APOA1 Apolipoprotein A-I, Gallus gallus

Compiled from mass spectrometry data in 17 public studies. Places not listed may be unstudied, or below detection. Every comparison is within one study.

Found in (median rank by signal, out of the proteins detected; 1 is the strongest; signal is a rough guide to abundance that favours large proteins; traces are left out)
- skeletal muscle: #2 of 1000 (1 study)
- blood plasma: #2 of 410 (2 studies, 1 to 2)
- liver: #16 of 3300 (2 studies, 11 to 21)
- brain: #27 of 6300 (1 study)
- blood serum: #6 of 29 (1 study)
- breast muscle: #130 of 840 (2 studies, 29 to 230)
- egg yolk: #39 of 58 (1 study)
- midbrain: #420 of 5800 (1 study)
- bursa of Fabricius (Gallus gallus with Reticuloendotheliosis virus): #480 of 5600 (1 study)
- DT40 cells: #1400 of 5100 (2 studies, 180 to 2500)
- DF-1 cells (Gallus gallus with Infectious bursal disease virus): #1900 of 2900 (1 study)
- DF-1 cells: #2000 of 2800 (1 study)

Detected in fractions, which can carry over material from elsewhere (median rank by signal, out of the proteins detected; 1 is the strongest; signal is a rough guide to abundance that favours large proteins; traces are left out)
- egg yolk, extracellular vesicles: #11 of 490 (1 study)

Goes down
- severe necrotic enteritis vs control — blood plasma of broiler chickens — 1.9-fold (n=9)

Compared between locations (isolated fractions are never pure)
- migrasomes (collagen) vs cell body — Gallus gallus embryo cells — 3.7-fold higher (n=3)

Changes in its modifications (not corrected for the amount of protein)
- S77 phosphorylation (P08250): diapause (cold storage at 16 °C for about a week) vs fresh — chicken embryos (blastoderm) — 1.5-fold higher (n=3)
- S77 phosphorylation (P08250): 4 h incubation at 37.8 °C vs diapause — chicken embryos (blastoderm) — 1.8-fold lower (n=3)